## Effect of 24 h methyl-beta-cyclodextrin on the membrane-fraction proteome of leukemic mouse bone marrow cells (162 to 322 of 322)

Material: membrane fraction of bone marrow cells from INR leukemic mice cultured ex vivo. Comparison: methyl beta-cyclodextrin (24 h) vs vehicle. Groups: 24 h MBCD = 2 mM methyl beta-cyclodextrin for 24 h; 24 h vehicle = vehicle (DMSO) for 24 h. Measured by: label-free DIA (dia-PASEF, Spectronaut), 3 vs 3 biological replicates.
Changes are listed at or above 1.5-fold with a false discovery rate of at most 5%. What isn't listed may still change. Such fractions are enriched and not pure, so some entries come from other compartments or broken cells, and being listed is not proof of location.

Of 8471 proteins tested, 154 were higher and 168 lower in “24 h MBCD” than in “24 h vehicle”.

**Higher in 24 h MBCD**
gene	fold change	consistent replicates
Rps27a	1.7×	3/3
Mrps16	1.7×	3/3
Tnfaip3	1.7×	3/3
Slco4a1	1.7×	3/3
Kcnk13	1.7×	3/3
Scarf1	1.7×	3/3
Mtmr3	1.7×	3/3
Ifit2	1.7×	3/3
Slc7a8	1.7×	3/3
Dhcr7	1.6×	3/3
Bnip3	1.6×	3/3
Scarb1	1.6×	3/3
Tnfsf9	1.6×	3/3
Acss2	1.6×	3/3
Oas1a	1.6×	3/3
Mvk	1.6×	3/3
Tmem256	1.6×	3/3
Plekhb2	1.6×	3/3
Acat2	1.6×	3/3
Slc25a33	1.6×	3/3
Gin1	1.6×	3/3
Cntrl	1.6×	3/3
Ifrd1	1.6×	3/3
Ssr3	1.6×	3/3
Lmna	1.6×	3/3
Cpeb3	1.6×	3/3
Net1	1.6×	3/3
Gck	1.6×	3/3
Tm7sf2	1.6×	3/3
Lyset	1.6×	3/3
Acvr1	1.6×	3/3
Rps14	1.6×	3/3
Cd72	1.6×	3/3
Kcnq5	1.6×	3/3
Fam20c	1.6×	3/3
Agpat4	1.6×	3/3
Snrpe	1.6×	3/3
Myh11	1.6×	3/3
Rdh11	1.6×	3/3
Mdfic	1.6×	3/3
Ndufb11	1.6×	3/3
Msmo1	1.6×	3/3
Yod1	1.6×	3/3
Clec2i	1.6×	3/3
Rtn4r	1.6×	3/3
Clec4d	1.6×	3/3
Chlsn	1.6×	3/3
Arg2	1.6×	3/3
Serinc1	1.6×	3/3
Serpini1	1.6×	3/3
Pmvk	1.6×	3/3
Cpeb4	1.6×	3/3
Phf11	1.6×	3/3
Dhcr24	1.5×	3/3
Oasl2	1.5×	3/3
Xylt1	1.5×	3/3
Rpl9	1.5×	3/3
Tmem59	1.5×	3/3
Ino80b	1.5×	3/3
Tgfbr1	1.5×	3/3
Trex1	1.5×	3/3
Tax1bp1	1.5×	3/3
Rpf2	1.5×	3/3
Alcam	1.5×	3/3
Nt5e	1.5×	3/3
Utp23	1.5×	3/3
Ndfip1	1.5×	3/3
Laptm5	1.5×	3/3
Chst11	1.5×	3/3
Basp1	1.5×	3/3
Smn1	1.5×	3/3
Slc11a2	1.5×	3/3
Bcl2l13	1.5×	3/3
Plpp2	1.5×	3/3

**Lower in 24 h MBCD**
gene	fold change	consistent replicates
Susd3	1.7×	3/3
Slc49a3	1.7×	3/3
Mctp2	1.7×	3/3
Tnfaip2	1.7×	3/3
Cyb561a3	1.7×	3/3
Plaat3	1.7×	3/3
Mrps14	1.7×	3/3
Pram1	1.7×	3/3
Tbc1d10a	1.7×	3/3
Atg16l2	1.7×	3/3
Jmjd7	1.7×	3/3
Arl4c	1.7×	3/3
Sephs2	1.7×	3/3
Cd300lg	1.7×	3/3
Jsrp1	1.7×	3/3
Nhsl2	1.7×	3/3
Slc9a9	1.7×	3/3
Fmnl2	1.7×	3/3
Ddx59	1.6×	3/3
Foxn3	1.6×	3/3
Vps37c	1.6×	3/3
Thy1	1.6×	3/3
Mogat2	1.6×	3/3
Slc16a11	1.6×	3/3
Cdip1	1.6×	3/3
Smap1	1.6×	3/3
Apip	1.6×	3/3
Map4	1.6×	3/3
Pla2g7	1.6×	3/3
Calhm6	1.6×	3/3
Pcnp	1.6×	3/3
Nck1	1.6×	3/3
Rab11fip1	1.6×	3/3
Slc49a4	1.6×	3/3
Adgre5	1.6×	3/3
Rimoc1	1.6×	3/3
Sort1	1.6×	3/3
Abca6	1.6×	3/3
Itgax	1.6×	3/3
C3	1.6×	3/3
Sla	1.6×	3/3
Mink1	1.6×	3/3
Inpp5j	1.6×	3/3
Rnf167	1.6×	3/3
Chil3	1.6×	3/3
Ogfrl1	1.6×	3/3
Cir1	1.6×	3/3
Limd2	1.6×	3/3
Mmp8	1.6×	3/3
Pot1	1.6×	3/3
Ms4a6b	1.6×	3/3
Sub1	1.6×	3/3
Endov	1.6×	3/3
Abcc10	1.6×	3/3
Baiap2	1.6×	3/3
Ephx1	1.6×	3/3
Stk10	1.5×	3/3
Sulf2	1.5×	3/3
Caskin2	1.5×	3/3
Slc46a3	1.5×	3/3
Ehd4	1.5×	3/3
Tmc8	1.5×	3/3
Trem3	1.5×	3/3
Epha2	1.5×	3/3
Ccndbp1	1.5×	3/3
Ttr	1.5×	3/3
Tppp3	1.5×	3/3
Spag7	1.5×	3/3
Kifap3	1.5×	3/3
Tmem51	1.5×	3/3
Irf8	1.5×	3/3
Eif1b	1.5×	3/3
Tmem179b	1.5×	3/3
P2ry6	1.5×	3/3
Gga2	1.5×	3/3
Srgap2	1.5×	3/3
Tbc1d8	1.5×	3/3
Xrcc6	1.5×	3/3
Dnajc4	1.5×	3/3
Klhl36	1.5×	3/3
Gbgt1	1.5×	3/3
Mef2d	1.5×	3/3
Maoa	1.5×	3/3
Zfyve19	1.5×	3/3
Pdlim4	1.5×	3/3
Mdp1	1.5×	3/3
Kdm8	1.5×	3/3